Title: 1-Methylxanthine

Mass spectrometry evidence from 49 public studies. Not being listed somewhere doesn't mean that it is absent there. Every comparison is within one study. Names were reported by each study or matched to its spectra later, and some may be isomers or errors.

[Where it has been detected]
• blood plasma (Homo sapiens)  17 studies
• urine (Homo sapiens)  7 studies
• blood serum (Homo sapiens)  5 studies
• feces (Homo sapiens)  3 studies
• blood (Homo sapiens)  2 studies
• feces (microbial community with Homo sapiens)  2 studies
• eggs (Aedes albopictus)  1 study
• head (Drosophila melanogaster)  1 study
• melanoma cells (Homo sapiens)  1 study
• sputum (Homo sapiens)  1 study
• pancreatic cyst fluid (Homo sapiens)  1 study
• liver (Homo sapiens)  1 study
• cerebrospinal fluid (Homo sapiens)  1 study
• A549 cells (Homo sapiens)  1 study
• glioblastoma neurospheres (Mus musculus)  1 study
• placenta (Mus musculus)  1 study
• blood plasma (Mus musculus)  1 study
• amniotic fluid (Rattus norvegicus)  1 study
• blood plasma (Rattus norvegicus)  1 study
• blood serum (Rattus norvegicus)  1 study
• blood plasma (Tamiasciurus hudsonicus)  1 study
• small intestine lumen (microbial community with Homo sapiens)  1 study
• stool (microbial community with Homo sapiens)  1 study

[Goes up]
• doxycycline (endogenous NRF2 knockdown, full-length NRF2 rescue) vs no doxycycline — human A549 lung cancer cells with doxycycline-inducible NRF2 shRNA and shRNA-resistant full-length NRF2 — 1.8× (n=4)
• current smokers vs never smokers — blood plasma of older adults from the COPDGene cohort — 1.5× (n=65)

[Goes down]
• 4-day vegetarian diet vs habitual omnivorous diet — blood plasma of healthy omnivorous adult women — 7.8× (n=35)
• colorectal adenoma vs healthy controls — human feces — 1.7× (n=30)
• colorectal cancer vs healthy controls — human feces — 2× (n=30)
• 4-day vegetarian diet vs habitual omnivorous diet — urine of healthy omnivorous adult women — 6.4× (n=35)